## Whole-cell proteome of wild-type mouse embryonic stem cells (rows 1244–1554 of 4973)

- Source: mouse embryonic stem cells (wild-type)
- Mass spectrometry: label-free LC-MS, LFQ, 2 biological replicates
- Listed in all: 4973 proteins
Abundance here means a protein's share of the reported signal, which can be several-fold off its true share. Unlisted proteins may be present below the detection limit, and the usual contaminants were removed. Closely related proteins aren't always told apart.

Rbm26: 120 ppm; Nudt5: 120 ppm; Nol6: 120 ppm; Nudcd2: 120 ppm; Cald1: 120 ppm; Crmp1: 120 ppm; Wdr46: 120 ppm; Znf622: 120 ppm; Pfdn6: 120 ppm; Ppan: 120 ppm; Utp6: 110 ppm; Skic8: 110 ppm; Morc3: 110 ppm; Eml4: 110 ppm; Kpna3: 110 ppm; Herc4: 110 ppm; Rnf2: 110 ppm; Baz1b: 110 ppm.
Tpd52: 110 ppm; Kpna6: 110 ppm; Arglu1: 110 ppm; Gab1: 110 ppm; Xpot: 110 ppm; Emg1: 110 ppm; Emc8: 110 ppm; Plk1: 110 ppm; Yeats2: 110 ppm; Sec24c: 110 ppm; Rnps1: 110 ppm; Ubr5: 110 ppm; Bub1b: 110 ppm; Esf1: 110 ppm; Anxa11: 110 ppm; Sf3a2: 110 ppm; Gatad2b: 110 ppm; Golgb1: 110 ppm.
Xrn2: 110 ppm; RTRAF: 110 ppm; Bckdha: 110 ppm; Cd9: 110 ppm; Dctn1: 110 ppm; Nub1: 110 ppm; Sec23b: 110 ppm; Mvp: 110 ppm; Mettl16: 110 ppm; Ppp2r5d: 110 ppm; Pals2: 110 ppm; Larp7: 110 ppm; Erp44: 110 ppm; Crnkl1: 110 ppm; Vrk1: 110 ppm; Dppa4: 110 ppm; Polr2h: 110 ppm; Pitpnb: 110 ppm.
Faf1: 110 ppm; Kdm1a: 110 ppm; Hmces: 110 ppm; Pum1: 110 ppm; Acad9: 110 ppm; Ago2: 110 ppm; Cox7a2: 110 ppm; Usp39: 110 ppm; Gpx4: 110 ppm; Mix23: 110 ppm; Crabp1: 110 ppm; Mta1: 110 ppm; Pwp2: 110 ppm; Eif2b4: 110 ppm; Denr: 110 ppm; Gigyf2: 110 ppm; Gnl2: 110 ppm; Pck2: 110 ppm.
Tex10: 110 ppm; Slc16a1: 110 ppm; Bpnt1: 110 ppm; Aqr: 110 ppm; Fxr2: 110 ppm; Dpysl2: 110 ppm; Ppp4r2: 110 ppm; Nae1: 110 ppm; Pus7: 110 ppm; Fbxo22: 110 ppm; Naa25: 110 ppm; Ddi2: 110 ppm; Srp54: 110 ppm; Rrp1: 110 ppm; Dhodh: 110 ppm; Colgalt1: 110 ppm; Ddx20: 110 ppm; Cyfip1: 110 ppm.
Kdm3a: 100 ppm; Rab18: 100 ppm; Raver1: 100 ppm; Hsd17b12: 100 ppm; Cox5b: 100 ppm; Baz2a: 100 ppm; Dlst: 100 ppm; Sephs1: 100 ppm; Cdh1: 100 ppm; Tm9sf4: 100 ppm, seen in 1 of 2; Mad1l1: 100 ppm; Ccdc124: 100 ppm; Chchd3: 100 ppm; Dpf2: 100 ppm; Irf2bpl: 100 ppm; Pds5b: 100 ppm; Abt1: 100 ppm; Chchd2: 100 ppm.
Ndufv1: 100 ppm; Mesd: 100 ppm; Gga2: 100 ppm; Ckap2: 100 ppm; Exosc9: 100 ppm; Ap1g1: 100 ppm; Pmm1: 100 ppm; Capg: 100 ppm; Clns1a: 100 ppm; Ap2m1: 100 ppm; Acads: 100 ppm; Pycr3: 100 ppm; Idh3g: 100 ppm; Dhx37: 100 ppm; Dhx36: 100 ppm; Fam136a: 100 ppm; Sfxn1: 100 ppm; Picalm: 100 ppm.
Atp6v1h: 100 ppm; Casp3: 100 ppm; Me2: 100 ppm; Atp5mf: 100 ppm; Arpp19: 100 ppm; Sf3b6: 100 ppm; Rpa3: 100 ppm; Ndufa13: 100 ppm; Hirip3: 99 ppm; Ppp1cb: 99 ppm; Arpc3: 99 ppm; Pola1: 99 ppm; Ubqln2: 99 ppm; Ppm1b: 99 ppm; Stt3a: 99 ppm; Itpa: 99 ppm; Noc4l: 99 ppm; Cyb5b: 99 ppm.
Eif2b5: 99 ppm; Map2k1: 99 ppm; Qki: 99 ppm; Coro1b: 99 ppm; Map4k4: 98 ppm; Dpysl3: 98 ppm; Sbds: 98 ppm; Nup37: 98 ppm; Usp28: 98 ppm; Noc3l: 98 ppm; Utp4: 98 ppm; Epha2: 97 ppm; Acot7: 97 ppm; Dnajc21: 97 ppm; Nol10: 97 ppm; Alpl: 97 ppm; Stat3: 97 ppm; Clta: 97 ppm.
Dido1: 97 ppm; Dnmt3a: 96 ppm; Uqcrb: 96 ppm; Esd: 96 ppm; Smndc1: 96 ppm; Aamp: 96 ppm; Trim71: 96 ppm; Kif2c: 95 ppm; Paf1: 95 ppm; Lman1: 95 ppm; Xab2: 95 ppm; Gsto1: 95 ppm; Myo1c: 95 ppm; Nckap1: 95 ppm; Pfdn1: 95 ppm; Ctcf: 95 ppm; Crip2: 95 ppm; Dync1i2: 95 ppm.
Dhx38: 94 ppm; Nup88: 94 ppm; Prrc2a: 94 ppm; Hk1: 94 ppm; Wbp11: 94 ppm; Dbnl: 94 ppm; Pdlim1: 94 ppm; Fkbp8: 93 ppm; Wapl: 93 ppm; Pbdc1: 93 ppm; Erlin2: 93 ppm; Cnpy2: 93 ppm; Prrc2b: 93 ppm; Cyc1: 93 ppm; Prune1: 93 ppm; Psrc1: 93 ppm; Snrpg: 93 ppm; Dhx30: 93 ppm.
Cdk12: 92 ppm; Atp5mg: 92 ppm; Nup35: 92 ppm; Dnajc9: 92 ppm; Timeless: 92 ppm; Btf3l4: 92 ppm; Noc2l: 92 ppm; Exosc6: 92 ppm; Fbll1: 92 ppm, seen in 1 of 2; Ddx56: 92 ppm; Gdi1: 92 ppm; Atxn2: 92 ppm; Trim24: 91 ppm; Incenp: 91 ppm; Phf5a: 91 ppm; Lrp2: 91 ppm; Nle1: 91 ppm; Clint1: 91 ppm.
Trmt1: 90 ppm; Bod1l: 90 ppm; Oxsr1: 90 ppm; Trip13: 90 ppm; Hnrnpul1: 90 ppm; Msto1: 90 ppm; Dhx29: 90 ppm; Nsd1: 90 ppm; Tp53bp1: 90 ppm; Iars2: 89 ppm; Ttll12: 89 ppm; Tyms: 89 ppm; Ipo11: 89 ppm; Ddx10: 89 ppm; Anxa2: 89 ppm; Mdc1: 88 ppm; Znrd2: 88 ppm; Zc3h15: 88 ppm.
Nol8: 88 ppm; Timm44: 88 ppm; Lman2: 88 ppm; Rpf2: 88 ppm; Cpsf3: 88 ppm; Samm50: 88 ppm; Ppp1r8: 88 ppm; Tasor: 88 ppm; Erp29: 88 ppm; Rbm19: 88 ppm; Mak16: 87 ppm; Polr1c: 87 ppm; Ezh2: 87 ppm; Mfap1: 87 ppm; Ube3a: 87 ppm; Twf2: 87 ppm; Elp3: 87 ppm; Gipc1: 87 ppm.
Tigar: 87 ppm; Smchd1: 87 ppm; Vps29: 87 ppm; Cgn: 87 ppm; Ndufb10: 86 ppm; Tsfm: 86 ppm; Krr1: 86 ppm; Bccip: 86 ppm; Kif2a: 86 ppm; Imp3: 86 ppm; Snx3: 86 ppm; Uba3: 86 ppm; Idi1: 86 ppm; Eif2b3: 86 ppm; Tcea3: 86 ppm; Nipsnap1: 86 ppm; Srsf9: 85 ppm; Pwp1: 85 ppm.
Hmbs: 85 ppm; Npc2: 85 ppm; Rabggta: 85 ppm; Ptpn23: 85 ppm; Vapb: 85 ppm; Igbp1: 85 ppm; Nsa2: 85 ppm; Cpne3: 85 ppm; Tecr: 85 ppm; Aspscr1: 84 ppm; Smpd4: 84 ppm; Ddost: 84 ppm; Cltb: 84 ppm; Nol9: 84 ppm; Nup43: 83 ppm; Nup188: 83 ppm; Jup: 83 ppm; Mphosph10: 83 ppm.
Ccdc25: 83 ppm; Tma7: 83 ppm; Gtf2e2: 83 ppm; Rsf1: 83 ppm; Gnpnat1: 83 ppm; Zc3hc1: 83 ppm; Ltv1: 82 ppm; Pnpt1: 82 ppm; Sap18: 82 ppm; Aldh4a1: 82 ppm; Knop1: 82 ppm; Ccar2: 82 ppm; Nherf1: 82 ppm; Pmpcb: 81 ppm; Frg1: 81 ppm; Lima1: 81 ppm; Impact: 81 ppm; Kif15: 81 ppm.
Hspbp1: 81 ppm; Lypla1: 81 ppm; Orc1: 81 ppm; Scpep1: 81 ppm; Palm3: 81 ppm.